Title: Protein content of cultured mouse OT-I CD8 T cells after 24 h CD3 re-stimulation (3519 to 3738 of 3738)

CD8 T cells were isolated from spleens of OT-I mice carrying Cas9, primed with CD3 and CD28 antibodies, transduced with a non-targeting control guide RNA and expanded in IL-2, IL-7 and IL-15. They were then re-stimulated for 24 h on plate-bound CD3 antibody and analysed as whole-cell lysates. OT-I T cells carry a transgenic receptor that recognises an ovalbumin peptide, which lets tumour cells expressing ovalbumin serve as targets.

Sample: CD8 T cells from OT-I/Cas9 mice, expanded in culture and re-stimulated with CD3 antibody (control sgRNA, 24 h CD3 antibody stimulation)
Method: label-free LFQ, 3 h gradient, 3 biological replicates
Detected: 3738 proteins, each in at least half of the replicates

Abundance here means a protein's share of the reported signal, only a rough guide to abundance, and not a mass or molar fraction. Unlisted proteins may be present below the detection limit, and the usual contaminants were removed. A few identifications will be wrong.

Rank	Gene	Name	Share (ppm)
3519	Taf9	Transcription initiation factor TFIID subunit 9	4.9
3520	Mms19	MMS19 nucleotide excision repair protein homolog	4.9
3521	Fgl2	Fibroleukin	4.8
3522	Tmx4	Thioredoxin-related transmembrane protein 4	4.8
3523	Anapc4	Anaphase-promoting complex subunit 4	4.8
3524	Anks1a	Ankyrin repeat and SAM domain-containing protein 1A	4.8
3525	Peak1	Inactive tyrosine-protein kinase PEAK1	4.8
3526	Rnpc3	RNA-binding region-containing protein 3	4.8
3527	Gys1	Glycogen [starch] synthase, muscle	4.8
3528	Prim2	DNA primase large subunit	4.8
3529	Nde1	Nuclear distribution protein nudE homolog 1	4.8
3530	Arfgef1	Brefeldin A-inhibited guanine nucleotide-exchange protein 1	4.8
3531	Naa35	N-alpha-acetyltransferase 35, NatC auxiliary subunit	4.8
3532	Spdl1	Protein Spindly	4.7
3533	Snx15	Sorting nexin-15	4.7
3534	Q9CWU4	UPF0690 protein C1orf52 homolog	4.7
3535	Tnfaip8l2	Tumor necrosis factor alpha-induced protein 8-like protein 2	4.7
3536	Q8C5K5	Uncharacterized protein CXorf38 homolog	4.7
3537	Naxe	NAD(P)H-hydrate epimerase	4.7
3538	Polr3e	DNA-directed RNA polymerase III subunit RPC5	4.7
3539	Gemin2	Gem-associated protein 2	4.7
3540	Uimc1	BRCA1-A complex subunit RAP80	4.7
3541	Nudt11/Nudt10	Diphosphoinositol polyphosphate phosphohydrolase 3-beta	4.6
3542	Polr3k	DNA-directed RNA polymerase III subunit RPC10	4.6
3543	Impact	Protein IMPACT	4.6
3544	Nup42	Nucleoporin NUP42	4.6
3545	Hook1	Protein Hook homolog 1	4.6
3546	Il3	Interleukin-3	4.6
3547	Mtx1	Metaxin-1	4.6
3548	Mib1	E3 ubiquitin-protein ligase MIB1	4.6
3549	Brcc3	Lys-63-specific deubiquitinase BRCC36	4.6
3550	Dicer1	Endoribonuclease Dicer	4.5
3551	Scnm1	Sodium channel modifier 1	4.5
3552	Ints8	Integrator complex subunit 8	4.5
3553	Slbp	Histone RNA hairpin-binding protein	4.5
3554	Zcchc9	Zinc finger CCHC domain-containing protein 9	4.5
3555	Unc119	Protein unc-119 homolog A	4.5
3556	Tanc1	Protein TANC1	4.5
3557	Irf9	Interferon regulatory factor 9	4.5
3558	Atg16l1	Autophagy-related protein 16-1	4.4
3559	Pygl	Glycogen phosphorylase, liver form	4.4
3560	Tbcel	Tubulin-specific chaperone cofactor E-like protein	4.4
3561	Q5XFZ0	UPF0711 protein C18orf21 homolog	4.4
3562	Ipo9	Importin-9	4.4
3563	LRWD1	Leucine-rich repeat and WD repeat-containing protein 1	4.4
3564	Zwilch	Protein zwilch homolog	4.4
3565	Stx11	Syntaxin-11	4.4
3566	Snip1	Smad nuclear-interacting protein 1	4.4
3567	Pmf1	Polyamine-modulated factor 1	4.4
3568	Emc10	ER membrane protein complex subunit 10	4.4
3569	Mtmr6	Phosphatidylinositol-3,5-bisphosphate 3-phosphatase MTMR6	4.3
3570	Aida	Axin interactor, dorsalization-associated protein	4.3
3571	Znf592	Zinc finger protein 592	4.3
3572	Dynll2	Dynein light chain 2, cytoplasmic	4.3
3573	Gpd1l	Glycerol-3-phosphate dehydrogenase 1-like protein	4.3
3574	Tex10	Testis-expressed protein 10	4.3
3575	Rhot2	Mitochondrial Rho GTPase 2	4.2
3576	Mccc1	Methylcrotonoyl-CoA carboxylase subunit alpha, mitochondrial	4.2
3577	Ubiad1	UbiA prenyltransferase domain-containing protein 1	4.2
3578	Hspa13	Heat shock 70 kDa protein 13	4.2
3579	Araf	Serine/threonine-protein kinase A-Raf	4.2
3580	Cbr4	3-oxoacyl-[acyl-carrier-protein] reductase	4.2
3581	Mtfr1l	Mitochondrial fission regulator 1-like	4.2
3582	Dhx8	ATP-dependent RNA helicase DHX8	4.2
3583	Dcakd	Dephospho-CoA kinase domain-containing protein	4.2
3584	Spin1	Spindlin-1	4.2
3585	Fbln1	Fibulin-1	4.2
3586	Arid3a	AT-rich interactive domain-containing protein 3A	4.1
3587	Mrps10	Small ribosomal subunit protein uS10m	4.1
3588	Ufl1	E3 UFM1-protein ligase 1	4.1
3589	Ap3s1	AP-3 complex subunit sigma-1	4.1
3590	Smg9	Nonsense-mediated mRNA decay factor SMG9	4.1
3591	Ctdspl2	CTD small phosphatase-like protein 2	4.1
3592	Reep4	Receptor expression-enhancing protein 4	4.1
3593	Aurkb	Aurora kinase B	4.1
3594	Traf2	TNF receptor-associated factor 2	4.1
3595	Tjp2	Tight junction protein 2	4.1
3596	Utp25	U3 small nucleolar RNA-associated protein 25 homolog	4.1
3597	Mink1	Misshapen-like kinase 1	4.1
3598	Cep85	Centrosomal protein of 85 kDa	4
3599	Furin	Furin	4
3600	Zfand5	AN1-type zinc finger protein 5	4
3601	Ube2j1	Ubiquitin-conjugating enzyme E2 J1	4
3602	Timeless	Protein timeless homolog	4
3603	Lxn	Latexin	4
3604	Dtd2	D-aminoacyl-tRNA deacylase 2	4
3605	Mapre2	Microtubule-associated protein RP/EB family member 2	4
3606	Usf2	Upstream stimulatory factor 2	3.9
3607	Tmx2	Thioredoxin-related transmembrane protein 2	3.9
3608	Trip10	Cdc42-interacting protein 4	3.9
3609	Mettl2	tRNA N(3)-cytidine methyltransferase METTL2	3.9
3610	Znf800	Zinc finger protein 800	3.9
3611	Mcrip2	MAPK regulated corepressor interacting protein 2	3.8
3612	Mrpl57	Large ribosomal subunit protein mL63	3.8
3613	Ahsa2	Activator of 90 kDa heat shock protein ATPase homolog 2	3.8
3614	Tlk2	Serine/threonine-protein kinase tousled-like 2	3.8
3615	Brd8	Bromodomain-containing protein 8	3.8
3616	Rhoc	Rho-related GTP-binding protein RhoC	3.8
3617	Prkch	Protein kinase C eta type	3.8
3618	Foxj3	Forkhead box protein J3	3.8
3619	Ehd3	EH domain-containing protein 3	3.7
3620	Trub1	Pseudouridylate synthase TRUB1	3.7
3621	Trim21	E3 ubiquitin-protein ligase TRIM21	3.7
3622	Gpatch1	G patch domain-containing protein 1	3.7
3623	Enah	Protein enabled homolog	3.7
3624	Gins2	DNA replication complex GINS protein PSF2	3.7
3625	Phc2	Polyhomeotic-like protein 2	3.7
3626	Ncf4	Neutrophil cytosol factor 4	3.7
3627	Kif1c	Kinesin-like protein KIF1C	3.7
3628	Ttc39c	Tetratricopeptide repeat protein 39C	3.7
3629	Irf2	Interferon regulatory factor 2	3.7
3630	Trim14	Tripartite motif-containing protein 14	3.6
3631	Zfand1	AN1-type zinc finger protein 1	3.6
3632	Q922M7	Ashwin	3.6
3633	Mtmr1	Phosphatidylinositol-3-phosphate phosphatase MTMR1	3.6
3634	Ing5	Inhibitor of growth protein 5	3.6
3635	Gaa	Lysosomal alpha-glucosidase	3.6
3636	Sipa1l1	Signal-induced proliferation-associated 1-like protein 1	3.6
3637	Pik3r4	Phosphoinositide 3-kinase regulatory subunit 4	3.6
3638	Sema4a	Semaphorin-4A	3.6
3639	Amd1/Amd2	S-adenosylmethionine decarboxylase proenzyme 1	3.6
3640	Smap1	Stromal membrane-associated protein 1	3.6
3641	Coasy	Bifunctional coenzyme A synthase	3.6
3642	Ndufb7	NADH dehydrogenase [ubiquinone] 1 beta subcomplex subunit 7	3.6
3643	Stambp	STAM-binding protein	3.5
3644	Rybp	RING1 and YY1-binding protein	3.5
3645	Cyth1	Cytohesin-1	3.5
3646	Washc5	WASH complex subunit 5	3.5
3647	Tsen34	tRNA-splicing endonuclease subunit Sen34	3.5
3648	Tcf7	Transcription factor 7	3.5
3649	Prkcb	Protein kinase C beta type	3.5
3650	Osbpl11	Oxysterol-binding protein-related protein 11	3.4
3651	Parp4	Protein mono-ADP-ribosyltransferase PARP4	3.4
3652	Ccz1	Vacuolar fusion protein CCZ1 homolog	3.4
3653	Washc1	WASH complex subunit 1	3.4
3654	Armc8	Armadillo repeat-containing protein 8	3.4
3655	Mrpl33	Large ribosomal subunit protein bL33m	3.4
3656	Htra2	Serine protease HTRA2, mitochondrial	3.4
3657	Ddx50	ATP-dependent RNA helicase DDX50	3.4
3658	Pycard	Apoptosis-associated speck-like protein containing a CARD	3.4
3659	Stx18	Syntaxin-18	3.4
3660	Trabd	TraB domain-containing protein	3.4
3661	Cenph	Centromere protein H	3.3
3662	Coil	Coilin	3.3
3663	Fyn/Yes1	Tyrosine-protein kinase Fyn	3.3
3664	Carmil2	Capping protein, Arp2/3 and myosin-I linker protein 2	3.3
3665	Eif2ak3	Eukaryotic translation initiation factor 2-alpha kinase 3	3.3
3666	Topbp1	DNA topoisomerase 2-binding protein 1	3.3
3667	Tada3	Transcriptional adapter 3	3.3
3668	Arid5a	AT-rich interactive domain-containing protein 5A	3.3
3669	Rab5b	Ras-related protein Rab-5B	3.2
3670	Ctss	Cathepsin S	3.2
3671	Rhbdf2	Inactive rhomboid protein 2	3.2
3672	Rabggtb	Geranylgeranyl transferase type-2 subunit beta	3.2
3673	Aurka	Aurora kinase A	3.2
3674	Arl14ep	ARL14 effector protein	3.2
3675	Erlec1	Endoplasmic reticulum lectin 1	3.2
3676	Ube2e1	Ubiquitin-conjugating enzyme E2 E1	3.2
3677	Mtor	Serine/threonine-protein kinase mTOR	3.2
3678	Sirt2	NAD-dependent protein deacetylase sirtuin-2	3.1
3679	Nit1	Deaminated glutathione amidase	3.1
3680	Cdc27	Cell division cycle protein 27 homolog	3.1
3681	Zfp62	Zinc finger protein 62	3.1
3682	Trappc12	Trafficking protein particle complex subunit 12	3.1
3683	Chtf18	Chromosome transmission fidelity protein 18 homolog	3.1
3684	Ufsp2	Ufm1-specific protease 2	3.1
3685	Atad5	ATPase family AAA domain-containing protein 5	3.1
3686	Nt5dc1	5'-nucleotidase domain-containing protein 1	3.1
3687	Cyb5r4	Cytochrome b5 reductase 4	3
3688	Actr5	Actin-related protein 5	3
3689	Kmt2b	Histone-lysine N-methyltransferase 2B	3
3690	Tjap1	Tight junction-associated protein 1	3
3691	Casp2	Caspase-2	3
3692	Gpn3	GPN-loop GTPase 3	2.9
3693	Txnrd2	Thioredoxin reductase 2, mitochondrial	2.9
3694	Dusp12	Dual specificity protein phosphatase 12	2.9
3695	Diaph2	Protein diaphanous homolog 2	2.9
3696	Mrpl16	Large ribosomal subunit protein uL16m	2.9
3697	Acadsb	Short/branched chain specific acyl-CoA dehydrogenase, mitochondrial	2.9
3698	Polr2m	DNA-directed RNA polymerase II subunit GRINL1A	2.8
3699	Hira	Protein HIRA	2.8
3700	Yaf2	YY1-associated factor 2	2.8
3701	Noc4l	Nucleolar complex protein 4 homolog	2.8
3702	Mettl1	tRNA (guanine-N(7)-)-methyltransferase	2.8
3703	Nfat5	Nuclear factor of activated T-cells 5	2.8
3704	Rbm15b	Putative RNA-binding protein 15B	2.7
3705	Ttf1	Transcription termination factor 1	2.7
3706	Mtif2	Translation initiation factor IF-2, mitochondrial	2.7
3707	Mpc2	Mitochondrial pyruvate carrier 2	2.7
3708	Rnf25	E3 ubiquitin-protein ligase RNF25	2.7
3709	Eml2	Echinoderm microtubule-associated protein-like 2	2.7
3710	Gtf3c1	General transcription factor 3C polypeptide 1	2.6
3711	Htatip2	Protein HTATIP2	2.6
3712	Tbrg1	Transforming growth factor beta regulator 1	2.6
3713	Fbxo28	F-box only protein 28	2.6
3714	Znf280c	Zinc finger protein 280C	2.5
3715	Men1	Menin	2.5
3716	Mnt	Max-binding protein MNT	2.5
3717	Ehmt2	Histone-lysine N-methyltransferase EHMT2	2.5
3718	Epc1	Enhancer of polycomb homolog 1	2.4
3719	Tbc1d2b	TBC1 domain family member 2B	2.4
3720	Clcn3	H(+)/Cl(-) exchange transporter 3	2.4
3721	Uckl1	Uridine-cytidine kinase-like 1	2.4
3722	Trim30a	Tripartite motif-containing protein 30A	2.4
3723	Sgf29	SAGA-associated factor 29	2.4
3724	Cmip	C-Maf-inducing protein	2.3
3725	Dtnbp1	Dysbindin	2.3
3726	Zfpl1	Zinc finger protein-like 1	2.2
3727	Strn3	Striatin-3	2.2
3728	Cebpg	CCAAT/enhancer-binding protein gamma	2.2
3729	Glmn	Glomulin	1.9
3730	Esco1	N-acetyltransferase ESCO1	1.9
3731	Mef2d/Mef2c	Myocyte-specific enhancer factor 2D	1.9
3732	Rab3gap2	Rab3 GTPase-activating protein non-catalytic subunit	1.9
3733	Ints10	Integrator complex subunit 10	1.8
3734	Aptx	Aprataxin	1.8
3735	Adat3	Probable inactive tRNA-specific adenosine deaminase-like protein 3	1.8
3736	Ints9	Integrator complex subunit 9	1.7
3737	Cdc16	Cell division cycle protein 16 homolog	1.7
3738	Slc12a4	Solute carrier family 12 member 4	1.6